Thalamic proteome in mice with a unilateral 6-OHDA nigral lesion after sham grafting (rows 1–300 of 1500)

Adult mice received 6-hydroxydopamine into the substantia nigra on one side to kill dopaminergic neurons, modelling Parkinson disease, and a week later a vehicle injection into the nigra in place of a cell graft. The thalamus was sampled with a tissue punch seven days after the sham surgery.

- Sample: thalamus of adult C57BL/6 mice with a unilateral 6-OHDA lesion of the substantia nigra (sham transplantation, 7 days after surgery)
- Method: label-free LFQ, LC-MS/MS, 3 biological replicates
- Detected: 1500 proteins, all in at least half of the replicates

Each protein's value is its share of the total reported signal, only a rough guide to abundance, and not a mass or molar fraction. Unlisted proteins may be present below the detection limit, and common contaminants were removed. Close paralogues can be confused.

1. Tuba1b	3.7%
2. Tubb4b	3.6%
3. Atp1a3	3%
4. Actg1	2.8%
5. Plp1	2.2%
6. Gapdh	1.9%
7. Ckb	1.8%
8. Dpysl2	1.8%
9. Atp5f1b	1.7%
10. Cnp	1.2%
11. Mbp	1.2%
12. Sptan1	1.1%
13. Pkm	1.1%
14. Cltc	1.1%
15. Atp5f1a	1%
16. Hspa8	1%
17. Stxbp1	0.98%
18. Ywhaz	0.95%
19. Tubb2a	0.91%
20. Ywhae	0.89%
21. Sptbn1	0.82%
22. Eno2	0.81%
23. Aco2	0.75%
24. Mdh2	0.75%
25. Slc25a4	0.72%
26. Calm3/Calm2/Calm1	0.71%
27. Atp1b1	0.7%
28. Aldoa	0.64%
29. Syn1	0.63%
30. Eno1	0.62%
31. Ldhb	0.59%
32. Tuba1a/Tuba3a	0.57%
33. Vdac1	0.54%
34. Mdh1	0.52%
35. Aldoc	0.52%
36. Got2	0.51%
37. Ppia	0.51%
38. Atp1a2	0.5%
39. Basp1	0.5%
40. Tpi1	0.5%
41. Glul	0.49%
42. Tubb3	0.49%
43. Hsp90aa1	0.48%
44. Slc1a2	0.46%
45. Got1	0.44%
46. Dnm1	0.44%
47. Nefl	0.42%
48. Nefm	0.4%
49. Pebp1	0.4%
50. Pgk1	0.39%
51. Stx1b	0.39%
52. Actc1/Acta1	0.38%
53. Atp6v1a	0.38%
54. Ina	0.38%
55. Gnao1	0.36%
56. Hk1	0.35%
57. Gpi	0.34%
58. Tubb4a	0.33%
59. Uchl1	0.33%
60. Abat	0.33%
61. Cfl1	0.33%
62. Dync1h1	0.32%
63. Tuba4a	0.3%
64. Pgam1	0.29%
65. Nsf	0.29%
66. Uqcrc1	0.29%
67. Snap25	0.29%
68. Glud1	0.29%
69. Camk2a	0.29%
70. Ap2b1	0.29%
71. Ckmt1	0.29%
72. Slc25a3	0.29%
73. Uqcrc2	0.28%
74. Gdi1	0.28%
75. Tubb5	0.28%
76. Idh3a	0.27%
77. Hsp90ab1	0.26%
78. Ywhag	0.26%
79. Hspd1	0.25%
80. Ywhaq	0.25%
81. Thy1	0.24%
82. Gnb2	0.24%
83. Syt1	0.23%
84. Gnb1	0.23%
85. Atp2b1	0.23%
86. Ywhab	0.22%
87. Mtco2	0.22%
88. Slc25a5	0.22%
89. Eef1a1	0.21%
90. Syn2	0.21%
91. Ap2a1	0.21%
92. Ca2	0.21%
93. Rab3a	0.21%
94. Crmp1	0.2%
95. Ndrg2	0.2%
96. Ncam1	0.2%
97. Gpm6a	0.2%
98. Prdx5	0.19%
99. Atp6v1b2	0.19%
100. Mog	0.19%
101. Septin7	0.19%
102. Atp5pd	0.19%
103. Slc25a12	0.19%
104. Cox4i1	0.19%
105. Map1a	0.18%
106. Atp5po	0.18%
107. Cntn1	0.18%
108. Alb	0.18%
109. Sh3gl2	0.18%
110. Gdi2	0.18%
111. Cd81	0.18%
112. Uba1	0.18%
113. Slc6a11	0.17%
114. Arf1/Arf3/Arf2	0.17%
115. Vdac2	0.17%
116. Ppp3ca	0.17%
117. Vsnl1	0.17%
118. Cs	0.17%
119. Vcp	0.17%
120. Pdhb	0.16%
121. Ndufs1	0.16%
122. Actbl2	0.16%
123. Myh10	0.16%
124. Tnr	0.16%
125. Septin6	0.16%
126. Snca	0.16%
127. Sirt2	0.16%
128. Pacsin1	0.16%
129. Prdx6	0.16%
130. Map2	0.15%
131. Ppp2r1a	0.15%
132. Map1b	0.15%
133. Hist1h2bp/H2bc12/H2bc4/…	0.15%
134. Map6	0.15%
135. Gnai2	0.15%
136. Epb41l3	0.15%
137. Pdha1	0.15%
138. H4c1	0.15%
139. Atp2a2	0.15%
140. Tkt	0.14%
141. Atp1b2	0.14%
142. Slc1a3	0.14%
143. Cycs	0.14%
144. Prdx1	0.14%
145. Ldha	0.14%
146. Hspa4	0.14%
147. Atp6v0a1	0.13%
148. Pygb	0.13%
149. Atp1a1	0.13%
150. Ywhah	0.13%
151. Sucla2	0.13%
152. H2ac12/H2aj/H2ac15/…	0.13%
153. Cox6b1	0.13%
154. Syp	0.13%
155. Snap91	0.13%
156. Atp6v1e1	0.13%
157. Pfkm	0.13%
158. Camk2b	0.12%
159. Acat1	0.12%
160. Gstm1	0.12%
161. Ncdn	0.12%
162. Ndufa4	0.12%
163. Atp6v0d1	0.12%
164. Sod1	0.12%
165. Atp2b2	0.12%
166. Ube2v1	0.11%
167. Fkbp1a	0.11%
168. Pfkp	0.11%
169. Nme1	0.11%
170. Hspa12a	0.11%
171. Dlat	0.11%
172. Dld	0.11%
173. Rab6b	0.11%
174. Atp5f1c	0.1%
175. Gstp1/Gstp2	0.1%
176. Hnrnpa2b1	0.1%
177. Septin5	0.1%
178. Qdpr	0.1%
179. Napb	0.1%
180. Vamp2	0.1%
181. Bin1	0.1%
182. Ank2	0.098%
183. Ndufv1	0.097%
184. Ap2m1	0.096%
185. Idh3g	0.096%
186. Atp6v1h	0.095%
187. Aldh5a1	0.095%
188. Arhgdia	0.095%
189. Hspa9	0.094%
190. Sod2	0.094%
191. Ogdh	0.093%
192. Fscn1	0.093%
193. Dnm1l	0.092%
194. Acot7	0.092%
195. Synj1	0.092%
196. Tppp	0.092%
197. Rac1/Rac3/Rac2	0.091%
198. Immt	0.091%
199. Atp6v1g2	0.091%
200. Ap2a2	0.09%
201. Pdia3	0.089%
202. Cox5a	0.089%
203. Nfasc	0.088%
204. Wdr1	0.088%
205. Mapt	0.088%
206. Rtn3	0.087%
207. Hnrnpk	0.086%
208. Sdha	0.086%
209. Rtn4	0.086%
210. Vdac3	0.085%
211. Sncb	0.084%
212. Mif	0.084%
213. Cyc1	0.084%
214. Bcan	0.084%
215. Amph	0.083%
216. Cand1	0.083%
217. Fh	0.082%
218. Stip1	0.081%
219. Dbi	0.08%
220. Eef2	0.079%
221. Nefh	0.078%
222. Sfxn3	0.078%
223. Ahcyl1	0.078%
224. Rab14	0.077%
225. Hspa4l	0.077%
226. Septin3	0.077%
227. Psap	0.076%
228. Uqcrfs1	0.076%
229. Calb2	0.076%
230. Atp5f1d	0.075%
231. Eef1a2	0.074%
232. Gpd2	0.074%
233. Slc12a5	0.074%
234. Atp5pb	0.073%
235. Ggt7	0.072%
236. Mag	0.072%
237. Prdx2	0.072%
238. Ndufa10	0.072%
239. Hint1	0.071%
240. Npepps	0.07%
241. Atl1	0.07%
242. Pura	0.07%
243. Atp6v1c1	0.069%
244. Slc3a2	0.068%
245. Sv2b	0.067%
246. Tagln3	0.067%
247. Tubb6	0.066%, detected in 2 of 3
248. Anxa5	0.066%
249. Cadps	0.066%
250. Pgm1	0.065%
251. Tufm	0.065%
252. Hspa5	0.065%
253. Efhd2	0.064%
254. Dpysl5	0.064%
255. Prkar2b	0.063%
256. Myo5a	0.063%
257. Hspe1	0.062%
258. Gls	0.062%
259. Sv2a	0.061%
260. Cox7a2	0.061%
261. Pfn1	0.061%
262. Rtn1	0.06%
263. Csrp1	0.06%
264. Rab7a	0.06%
265. Prkcg	0.06%
266. Fasn	0.059%
267. Cisd1	0.058%
268. Stx1a	0.058%
269. Tomm70	0.058%
270. Capza2	0.058%
271. Cap1	0.058%
272. Rab2a	0.058%
273. Otub1	0.057%
274. Atp5mf	0.057%
275. Slc25a22	0.057%
276. Rab1b	0.056%
277. Rhoa	0.056%
278. Slc25a11	0.056%
279. Ppp2ca	0.056%
280. Usp5	0.055%
281. Actn1	0.055%
282. Dlst	0.054%
283. Ndufa9	0.054%
284. Bsn	0.054%
285. Acsl6	0.054%
286. Canx	0.054%
287. Mtch2	0.053%
288. Ddah1	0.053%
289. Ndufs3	0.053%
290. Pc	0.053%
291. Hsph1	0.052%
292. Pcp4	0.052%
293. Gfap	0.052%
294. Aldh2	0.052%
295. Gstm5	0.051%
296. Aak1	0.051%
297. Nptn	0.051%
298. Crym	0.051%
299. Sfxn5	0.051%
300. Septin8	0.05%

Myelin proteolipid protein and myelin basic protein rank among the most abundant proteins, in keeping with the many myelinated tracts in the thalamus. Hemoglobin chains come from blood in the tissue.